## SAOUHSC_02605 M20_dimer domain-containing protein in Staphylococcus aureus [Q2FVT7]

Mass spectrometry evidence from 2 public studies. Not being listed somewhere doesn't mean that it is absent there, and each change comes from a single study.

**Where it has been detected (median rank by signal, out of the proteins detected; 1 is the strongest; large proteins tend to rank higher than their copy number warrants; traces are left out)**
- cultured cells	no. 940 of 1500 (1 study)

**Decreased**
- monensin-resistant mutant 2 vs susceptible parent strain, in Staphylococcus aureus USA300 JE2 strains grown in Mueller-Hinton broth: 2.1x (n=2)
- monensin-resistant mutant 4 vs susceptible parent strain, in Staphylococcus aureus USA300 JE2 strains grown in Mueller-Hinton broth: 2x (n=2)